EXO84B, Exocyst complex component EXO84B in Arabidopsis thaliana

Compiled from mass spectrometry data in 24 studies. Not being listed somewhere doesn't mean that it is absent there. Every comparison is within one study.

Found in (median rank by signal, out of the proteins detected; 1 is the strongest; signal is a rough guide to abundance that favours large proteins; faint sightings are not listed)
  root | #1800 of 7100 (4 studies, 1100 to 2900)
  leaf epidermis | #1400 of 3700 (1 study)
  shoot | #2400 of 6100 (2 studies, 1600 to 3100)
  cell suspension culture | #2300 of 4800 (1 study)
  seedling | #2500 of 5600 (8 studies, middle half 2100 to 3200)
  cultured cells | #2600 of 5100 (2 studies, 1900 to 3400)
  leaf epidermis (Arabidopsis thaliana with Fusarium graminearum) | #2300 of 3600 (1 study)
  seed | #3400 of 7800 (1 study)
  leaf | #2700 of 4300 (1 study)
  whole plant | #3400 of 6500 (3 studies, 2600 to 4600)

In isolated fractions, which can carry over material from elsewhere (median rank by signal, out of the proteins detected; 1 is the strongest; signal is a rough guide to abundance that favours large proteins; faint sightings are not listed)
  cultured cells, clathrin-coated vesicles | #480 of 3400 (1 study)
  seed, polysomes | #1700 of 6400 (1 study)

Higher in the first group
  nitrogen starvation vs control with nitrogen [Arabidopsis thaliana Col-0 plants]: 1.5x (n=4)
  nitrogen starvation vs control with nitrogen, in atg8 nine-gene mutant [Arabidopsis thaliana plants]: 2.3x (n=4)

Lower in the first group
  imbibed (48 h) vs after-ripened seeds, monosomal fraction [seeds of Arabidopsis thaliana accession Cvi-0]: 2.5x (n=3)
  24 h white light vs 0 h (etiolated) [whole seedlings of Arabidopsis thaliana Col-0 grown 3 days in the dark]: 1.6x (n=3)
  72 h white light vs 0 h (etiolated) [whole seedlings of Arabidopsis thaliana Col-0 grown 3 days in the dark]: 1.7x (n=3)

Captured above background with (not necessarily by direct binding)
  YFP-RH3 pull-down vs untransformed control, Pst DC3000 hrcC- inoculated [anti-GFP pull-downs from leaves of adult Arabidopsis thaliana plants inoculated with Pseudomonas syringae pv. tomato DC3000 hrcC-]: quantified only in RH3 hrcC- (n=3)